**Homo sapiens TTC39C, Tetratricopeptide repeat protein 39C [Q8N584]**

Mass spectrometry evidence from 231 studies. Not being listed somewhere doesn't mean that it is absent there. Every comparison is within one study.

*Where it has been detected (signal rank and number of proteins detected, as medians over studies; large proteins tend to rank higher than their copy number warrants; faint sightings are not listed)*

myotubes	#840 of 4800 (1 study)
mesangial cells	#1200 of 6800 (1 study)
cervical squamous cell carcinoma cells	#1400 of 6300 (1 study)
dermal fibroblasts	#1800 of 6100 (4 studies, 1400 to 3400)
SEM cells	#2300 of 8100 (1 study)
foreskin fibroblasts	#2200 of 7200 (1 study)
CA1 region of hippocampus	#1900 of 5300 (1 study)
skin tumor	#2100 of 6500 (1 study)
skin fibroblasts	#2200 of 5700 (3 studies, 2100 to 2800)
NLF cells	#1800 of 3600 (1 study)
HMy2.C1R cells	#2700 of 7700 (1 study)
H1792 cells	#1700 of 2900 (1 study)
embryoid bodies	#3200 of 9500 (1 study)
BT-474 cells	#2500 of 5800 (4 studies, 2300 to 3700)
U1 cells (Homo sapiens with Human immunodeficiency virus 1)	#2700 of 6400 (1 study)
fibroblasts (Homo sapiens with Murine respirovirus)	#2900 of 7300 (1 study)
lung	#3400 of 9800 (2 studies, 3200 to 3600)
HFF-1 cells (Homo sapiens with Monkeypox virus)	#1900 of 3000 (1 study)
fibroblasts	#2600 of 5700 (4 studies, 2300 to 3000)
HFFF2 cells	#2900 of 6700 (1 study)
skin	#2300 of 4400 (2 studies, 2000 to 2700)
memory T cells	#2600 of 5500 (1 study)
prefrontal cortex	#3300 of 8500 (1 study)
CD4+CCR6+ T cells	#2500 of 5000 (1 study)
KM12SM cells	#3000 of 6700 (1 study)
THP-1 macrophages (Homo sapiens with Vaccinia virus)	#3100 of 7200 (1 study)
LP-1 cells	#3400 of 8100 (1 study)
pericytes	#3000 of 6500 (1 study)
OCI-AML3 cells	#2700 of 5100 (2 studies, 1200 to 4200)
gingival fibroblasts (Homo sapiens with Human alphaherpesvirus 1)	#2700 of 5200 (1 study)
LOUCY cells	#2300 of 3600 (1 study)
iPSC-derived retinal pigment epithelium	#3300 of 7600 (1 study)
fibroblasts (Homo sapiens with human cytomegalovirus)	#3100 of 6600 (1 study)
cultured breast cell line	#3200 of 6900 (1 study)
DU145 cells	#3000 of 6200 (2 studies, 2700 to 3300)
low-density neutrophils	#2200 of 3200 (1 study)
cultured adipocytes	#3000 of 6000 (1 study)
HL-60 cells	#2900 of 5600 (2 studies, 2700 to 3200)
KM12C cells	#3200 of 6800 (1 study)
hippocampus	#2800 of 5000 (2 studies, 2600 to 3000)
DAOY cells	#3300 of 7000 (1 study)
MRC-5 cells	#3100 of 5900 (1 study)
RKO cells	#3400 of 7300 (3 studies, 2300 to 4200)
T cells	#2900 of 5100 (1 study)
Jurkat cells	#3500 of 7600 (6 studies, 3200 to 5100)
OPM-2 cells	#3600 of 8100 (1 study)
JJN-3 cells	#3700 of 8400 (1 study)
peripheral blood mononuclear cells	#3200 of 6300 (3 studies, 2600 to 4600)
SK-BR-3 cells	#3100 of 5600 (1 study)
induced pluripotent stem cells	#3600 of 7800 (10 studies, middle half 3400 to 4200)
temporal cortex	#2900 of 4800 (2 studies, 2800 to 2900)
breast tumor	#3400 of 6700 (1 study)
HFFF2 cells (Homo sapiens with Human betaherpesvirus 5)	#3400 of 6800 (1 study)
THP-1 macrophages	#3300 of 6300 (2 studies, 2800 to 3800)
pericytes (Homo sapiens with Human immunodeficiency virus 1 with Severe acute respiratory syndrome coronavirus 2)	#3400 of 6500 (1 study)
HFFF-TERT fibroblasts (Homo sapiens with Human betaherpesvirus 5)	#3700 of 7800 (1 study)
white matter	#3500 of 6900 (1 study)
organotypic epidermis	#3400 of 6700 (1 study)
MRC-5 cells (Homo sapiens with Simian adenovirus Y25 with Severe acute respiratory syndrome coronavirus 2)	#3300 of 5900 (1 study)
HCCLM3 cells	#3200 of 5800 (1 study)
GP2d cells	#3300 of 6200 (1 study)
pericytes (Homo sapiens with Severe acute respiratory syndrome coronavirus 2)	#3400 of 6500 (1 study)
naive T cells	#3100 of 5400 (1 study)
SKM-1 cells	#3300 of 6000 (1 study)
nasal epithelium ALI culture	#2800 of 4300 (1 study)
sperm	#3600 of 6800 (2 studies, 2600 to 4600)
LNCaP cells	#3700 of 7400 (2 studies, 3100 to 4300)
NCI-H660 cells	#4200 of 9500 (1 study)
KG-1 cells	#3400 of 6000 (1 study)
iPSC-derived cardiomyocyte differentiation culture	#2900 of 4400 (1 study)
AML cells	#3600 of 6600 (1 study)
hTERT RPE-1 cells	#3900 of 7800 (2 studies, 3200 to 4700)
nasal epithelium ALI culture (Homo sapiens with Severe acute respiratory syndrome coronavirus 2)	#2900 of 4300 (1 study)
mammary epithelial and breast cancer cell lines	#3000 of 4300 (1 study)
retinal pigment epithelium	#3800 of 7100 (1 study)
RS4;11 cells	#3500 of 5800 (1 study)
skin organoid epidermis	#3800 of 7100 (1 study)
glioma stem cells	#4200 of 8500 (2 studies, 2000 to 6400)
22Rv1 cells	#3900 of 7300 (1 study)
kidney tubular epithelial cells	#4400 of 9200 (1 study)
SK-OV-3 cells	#3200 of 4800 (1 study)
melanoma cells	#4000 of 7400 (1 study)
frontal cortex	#3300 of 5100 (2 studies, 2300 to 4300)
breast	#4000 of 7300 (1 study)
HEK293T cells	#4300 of 8500 (7 studies, 3400 to 5800)
KG-1a cells	#3600 of 6000 (1 study)
1BR3-hTERT cells	#4000 of 7400 (1 study)
MM1 cells	#3600 of 5900 (1 study)
entorhinal cortex	#3300 of 4800 (1 study)
lymphoma cell lines	#4500 of 9100 (1 study)
BJ-5ta cells	#3800 of 6400 (1 study)
differentiated neural progenitor cells	#3700 of 5900 (1 study)
SUM159PT cells	#3800 of 6400 (2 studies, 3300 to 4300)
renal proximal tubular epithelial cells (Homo sapiens with BK polyomavirus)	#4200 of 7500 (1 study)
dentate gyrus	#3400 of 4900 (1 study)
T47D cells	#3700 of 5900 (3 studies, 3600 to 4800)
testis	#3700 of 5700 (1 study)
NIH:OVCAR-3 cells	#3400 of 4900 (1 study)
PC-3 cells	#4300 of 7500 (4 studies, 3200 to 5100)
U-937 cells	#4000 of 6400 (3 studies, 2600 to 4100)
HFFF-TERT fibroblasts (Homo sapiens with human cytomegalovirus)	#3800 of 5800 (1 study)
urothelial cells	#4300 of 7500 (1 study)
SW1990 cells	#4200 of 7000 (1 study)
NB1 cells	#4500 of 8300 (2 studies, 3900 to 5200)
renal proximal tubular epithelial cells	#4300 of 7500 (1 study)
1321N1 cells	#5200 of 11000 (1 study)
MM6 cells	#3800 of 5900 (1 study)
NCI-H1975 cells	#4400 of 7900 (1 study)
COR-L24 cells	#4600 of 8500 (1 study)
WM239A cells	#4200 of 7100 (1 study)
hippocampal graft (Homo sapiens with Mus musculus)	#4400 of 7600 (1 study)
fibroblasts (Homo sapiens with Human betaherpesvirus 5)	#4200 of 6900 (1 study)
liver spheroids	#3900 of 5900 (1 study)
HT-1080 cells	#4700 of 8500 (2 studies, 3900 to 5500)
HPAC cells	#4000 of 6100 (1 study)
Ramos cells	#4200 of 6600 (1 study)
SW620 cells	#4400 of 7300 (2 studies, 3400 to 5500)
SH-SY5Y cells	#4900 of 9000 (6 studies, 4100 to 5800)
urothelial cells (Homo sapiens with BK polyomavirus)	#4500 of 7500 (1 study)
MEG-01 cells	#4400 of 7300 (2 studies, 4000 to 4800)
cerebral cortex	#3900 of 5600 (1 study)
TEX cells	#4300 of 6800 (1 study)
293T cells (Homo sapiens with Severe acute respiratory syndrome coronavirus 2)	#4500 of 7600 (1 study)
293T cells	#4500 of 7600 (1 study)
iPSC-derived midbrain progenitor cells	#4300 of 6700 (1 study)
MDA-MB-231 cells	#4700 of 8200 (4 studies, 3500 to 5500)
TT cells	#4700 of 8100 (1 study)
NALM-6 cells	#4800 of 8100 (1 study)
prostate cancer organoids	#4400 of 7100 (1 study)
A431 cells	#4700 of 7900 (1 study)
MCF7 cells	#4800 of 8300 (5 studies, 4400 to 5700)
iPSC-derived astrocytes	#4400 of 6900 (3 studies, 4200 to 4400)
MDA-MB-468 cells	#4800 of 8200 (2 studies, 3900 to 5700)
HEK293 cells	#5000 of 8700 (9 studies, middle half 4400 to 5700)
Mono-Mac-6 cells	#4100 of 6000 (1 study)
liver	#4600 of 7500 (2 studies, 4400 to 4800)
THP-1 cells	#4200 of 6100 (4 studies, 2400 to 4900)
HaCaT cells	#5100 of 9000 (2 studies, 4900 to 5200)
synovial fibroblasts	#4200 of 6000 (1 study)
MCF10A cells	#4600 of 7200 (3 studies, 3200 to 4800)
osteoblasts	#4600 of 7100 (1 study)
Calu-3 cells (Homo sapiens with Severe acute respiratory syndrome coronavirus 2)	#4700 of 7500 (2 studies, 4300 to 5100)
A673 cells	#4300 of 6300 (1 study)
embryonic stem cells	#4600 of 7200 (3 studies, 4200 to 6300)
U2OS cells	#5100 of 8700 (1 study)
Huh7 cells (Homo sapiens with Severe acute respiratory syndrome coronavirus 2)	#4800 of 7600 (1 study)
VCaP cells	#4700 of 7100 (1 study)
A375 cells	#5200 of 8600 (2 studies, 5100 to 5200)
Huh7 cells	#4900 of 7600 (1 study)
A549 cells	#5200 of 8700 (4 studies, 3200 to 5500)
KM12 cells	#4700 of 6700 (1 study)
osteosarcoma cells	#4800 of 7100 (1 study)
MD55A3 cells	#5000 of 7700 (1 study)
GSC456 glioblastoma stem cells	#4800 of 7000 (1 study)
OCI-Ly1 cells	#5100 of 7900 (1 study)
HAP1 cells	#5200 of 8100 (2 studies, 4800 to 5500)
Flp-In 293 cells	#5100 of 7700 (1 study)
cholangiocytes	#5000 of 7500 (1 study)
Mast97 cells	#5400 of 8700 (1 study)
NCI-H929 cells	#5400 of 8500 (1 study)
mesenchymal stem cells	#5100 of 7500 (1 study)
Flp-In T-REx 293 cells	#5300 of 8300 (1 study)
SW480 cells	#5400 of 8500 (3 studies, 5400 to 5900)
MEL202 R625G-DEG cells	#5200 of 7900 (1 study)
MAST109 cells	#5500 of 8700 (1 study)
HCT116 cells	#5700 of 8800 (4 studies, 4600 to 6500)
valve interstitial cells	#5300 of 7600 (1 study)
LS180 cells	#6400 of 11000 (1 study)
iPSC-derived neural cells	#5600 of 8300 (1 study)
ARPE-19 cells	#5700 of 8300 (1 study)
head and neck squamous cell carcinoma tumor	#6100 of 9200 (1 study)
HEK293 Flp-In cells	#5900 of 8400 (1 study)
KCNR cells	#6000 of 8700 (1 study)
ovarian tumor	#6100 of 8900 (1 study)
SNU-C5 cells (Homo sapiens with Escherichia coli)	#6200 of 9100 (1 study)
DLD-1 cells	#6400 of 9300 (2 studies, 6000 to 6700)
D283 Med cells	#6500 of 9600 (1 study)
prostate cancer cells	#6600 of 9600 (1 study)
SK-MEL-28 cells	#7300 of 11000 (1 study)

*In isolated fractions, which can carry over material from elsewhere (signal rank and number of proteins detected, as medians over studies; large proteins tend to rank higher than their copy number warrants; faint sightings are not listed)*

foreskin fibroblasts, cytoplasm	#1600 of 5900 (1 study)

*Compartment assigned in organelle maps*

cytosol	U2OS cells, HEK293 cells, SGBS adipocytes, SGBS preadipocytes

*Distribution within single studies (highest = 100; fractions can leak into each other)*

HCC1187 cells 100, HCC70 cells 59, HCC1954 cells 58, SK-BR-3 cells 56, down to HCC1569 cells 34
induced pluripotent stem cells 100, foreskin fibroblasts 74, embryoid bodies 14
induced pluripotent stem cells 100, RKO cells 51, HT-29 cells 17
Kasumi-10 cells 100, MHH-CALL-2 cells 89, MHH-CALL-4 cells 61, MN-60 cells 56, down to BE-13 cells 15
COR-L24 cells 100, TT cells 79, KYSE-270 cells 5
white adipose tissue 100, adipocytes 84, stromal vascular fraction 37

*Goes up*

human 1BR3-hTERT immortalized fibroblasts | 6 Gy irradiation (48 h) vs untreated, in PBRM1 knockout cells | 1.6-fold (n=2)
primary B cells isolated from human peripheral blood and cultured | EBV infection (7 days) vs uninfected | 1.6-fold (n=3)
primary B cells isolated from human peripheral blood and cultured | EBV infection (14 days) vs uninfected | 1.8-fold (n=3)
primary chronic lymphocytic leukemia B cells from peripheral blood of patients, cultured ex vivo | 96 h after BCR stimulation vs before stimulation | 4-fold (n=6)
adipocytes differentiated in culture from stromal vascular fraction cells of human subcutaneous adipose tissue | rosiglitazone vs solvent control | 1.8-fold (n=7)
human HCT116 colorectal cancer cells | BRG1 knockout after 8 months vs early time point | 1.8-fold (n=2)
human JMSU1 bladder cancer cells | erdafitinib-resistant vs parental | 2.9-fold (n=3)
human K029A melanoma cells | chronic BRAF-inhibitor resistant vs parental, both DMSO-treated | 1.9-fold (n=3)
liver tissue from patients with hepatocellular carcinoma | hepatocellular carcinoma tumor vs adjacent non-tumor tissue | 2-fold (n=124)
liver tissue of hepatocellular carcinoma patients | hepatocellular carcinoma tumor vs matched adjacent non-tumor tissue | 2.4-fold (n=8)
human MDA-MB-231 breast cancer cells | palbociclib (7 days) vs DMSO, in serum-containing medium | 1.3-fold (n=2)
human MDA-MB-231 breast cancer cells | palbociclib (7 days) vs DMSO, serum-free medium for the last 24 h | 1.3-fold (n=3)
monocyte-derived myeloid cells from healthy human blood donors | CAF-induced MDSC vs immature dendritic cells | quantified only in CAF-induced MDSC (n=3)
human PC3 prostate cancer cells vs human RWPE-1 benign prostate epithelial cells | PC3 prostate cancer cells vs benign RWPE-1 cells, both in MEM | 1.9-fold (n=3)
human SH-SY5Y neuroblastoma cells | differentiation for 10 days vs undifferentiated, wild type | 1.6-fold (n=3)
PMA-differentiated human THP-1 macrophages stimulated with LPS and IFNγ for 3 h | 2-bromopalmitate vs DMSO vehicle | 3-fold (n=3)

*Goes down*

human acute myeloid leukaemia cells | TGS1 knockdown vs control shRNA | 1.6-fold (n=3)
primary B cells isolated from human peripheral blood and cultured | EBV infection (2 days) vs uninfected | 1.5-fold (n=3)
10-week cortical organoids differentiated from human induced pluripotent stem cells vs human induced pluripotent stem cells (UCLiOO017-A-1 line) | cortical organoids (IDMA medium) vs undifferentiated iPSCs | quantified only in iPSC (n=3)
embryoid bodies differentiated from human hi12 iPSCs vs human hi12 induced pluripotent stem cells | embryoid bodies vs iPSCs | 7.3-fold (n=3)
embryoid bodies differentiated from human HS980 embryonic stem cells vs human HS980 embryonic stem cells | embryoid body differentiation vs undifferentiated stem cells | 1.7-fold (n=3)
human EW-22 Ewing sarcoma cells with doxycycline-inducible EWSR1-FLI1 shRNA | doxycycline-induced EWSR1-FLI1 knockdown vs untreated | 1.5-fold (n=3)
frontal cortex tissue homogenates from human donors | Alzheimer's disease (Braak 4-6) vs non-demented controls (Braak 0-3) | 1.8-fold (n=30)
frontal cortex tissue homogenates from human donors | cerebral amyloid angiopathy vs non-demented controls (Braak 0-3) | 2.9-fold (n=5)
human gingival fibroblasts cultured in vitro | HSV-1 infection 48 h vs 0 h | 1.5-fold (n=3)
patient-derived GNS166 glioma stem cells cultured as adherent neural stem cell cultures | 5 µM FRB44 vs untreated | 1.7-fold (n=4)
patient-derived GNS166 glioma stem cells cultured as adherent neural stem cell cultures | 5 µM FRB56 vs untreated | 1.6-fold (n=4)
human HEK293T cells | chronic heat stress 39 °C for 1 day vs 37 °C, wild type | 1.7-fold (n=3)
human HEK293T cells | chronic heat stress 39 °C for 4 days vs 37 °C, wild type | 1.9-fold (n=3)
human HEK293T cells | chronic heat stress 39 °C for 1 day vs 37 °C, Hsp90α knockout | 1.6-fold (n=3)
human HEK293T cells | chronic heat stress 39 °C for 4 days vs 37 °C, Hsp90α knockout | 1.8-fold (n=3)
human HEK293T cells | chronic heat stress 39 °C for 4 days vs 37 °C, Hsp90β knockout | 1.5-fold (n=3)
human HFF-1 foreskin fibroblasts | HCMV infection (48 h) vs mock, in wild-type cells | 1.9-fold (n=4)
human HFF-1 foreskin fibroblasts | HCMV infection (72 h) vs mock, in wild-type cells | 2.6-fold (n=4)
human HFF-1 foreskin fibroblasts | HCMV infection (72 h) vs mock, in ZAP knockout cells | 2.1-fold (n=4)
H9 human embryonic stem cells differentiating into induced neurons by NGN2 induction | day 1 vs day 0 of neuronal differentiation | 1.5-fold (n=2)
H9 human embryonic stem cells differentiating into induced neurons by NGN2 induction | day 2 vs day 0 of neuronal differentiation | 2.1-fold (n=2)
H9 human embryonic stem cells differentiating into induced neurons by NGN2 induction | day 4 vs day 0 of neuronal differentiation | 2.8-fold (n=2)
H9 human embryonic stem cells differentiating into induced neurons by NGN2 induction | day 6 vs day 0 of neuronal differentiation | 3.1-fold (n=2); this study has 3 more such comparisons
human iPSC-derived cells carrying doxycycline-inducible NGN2, cultured feeder-free | day 14 of neuronal induction vs undifferentiated iPSCs | 2-fold (n=3)
human induced pluripotent stem cells 201B7 vs human dermal fibroblasts HDF1388 in culture | iPSC 201B7 vs parental dermal fibroblasts | 2.3-fold (n=3)
human induced pluripotent stem cells differentiated into keratinocytes in culture | day 17 of differentiation vs day 0 | 1.7-fold (n=5)
human KOLF2.1J iPSCs differentiated into neurons in culture | day 3 of neuronal differentiation vs undifferentiated iPSCs | 4.9-fold (n=5)
human KOLF2.1J iPSCs differentiated into neurons in culture | day 7 of neuronal differentiation vs undifferentiated iPSCs | 4.8-fold (n=5)
human KOLF2.1J iPSCs differentiated into neurons in culture | day 10 of neuronal differentiation vs undifferentiated iPSCs | 3-fold (n=5)
human KOLF2.1J iPSCs differentiated into neurons in culture | day 14 of neuronal differentiation vs undifferentiated iPSCs | 2.7-fold (n=5); this study has 2 more such comparisons
human MCF7 breast cancer cells | tamoxifen-resistant (TAMR) vs parental, both serum-starved and unstimulated | 2-fold (n=3)
human MCF7 breast cancer cells | tamoxifen-resistant (TAMR) cells with 4-hydroxytamoxifen vs parental cells in normal medium | 2-fold (n=3)
human OCI-Ly18 diffuse large B cell lymphoma cells | DOT1L inhibitor plus EZH2 inhibitor vs DMSO | 1.5-fold (n=4)
in vitro stimulated primary human T cells | chronic vs acute stimulation at day 8 | 2.6-fold (n=3)
intact dorsal forebrain-enriched telencephalic organoids grown from human H9 embryonic stem cells | day 60 vs day 40 | 1.3-fold (n=3)
tissue-engineered human veins | reconditioning with whole blood vs decellularized | 1.4-fold (n=15)

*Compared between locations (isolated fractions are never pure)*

Homo sapiens | primary adipocytes vs stromal vascular fraction | 2-fold higher (n=7)
Homo sapiens CD4+ T cells | nucleus vs cytosol, resting cells | 5.1-fold lower (n=3)
Homo sapiens CD4+ T cells | membrane/organelle fraction vs cytosol, resting cells | 3.5-fold lower (n=3)
Homo sapiens | fibroblasts vs iPSCs | 1.4-fold lower (n=3)
Homo sapiens | foreskin fibroblasts vs HS980 embryonic stem cells | 1.4-fold lower (n=3)
Homo sapiens | HT-29 cells vs iPSCs | 5.5-fold lower (n=3)
Homo sapiens | hiPS cells vs HEK293 cells, both carrying inducible KRAB-dCas9 | 12-fold higher (n=3)
Homo sapiens | RKO cells vs iPSCs | 2-fold lower (n=3)
Homo sapiens | whole adipose tissue vs stromal vascular fraction | 2.1-fold higher (n=7)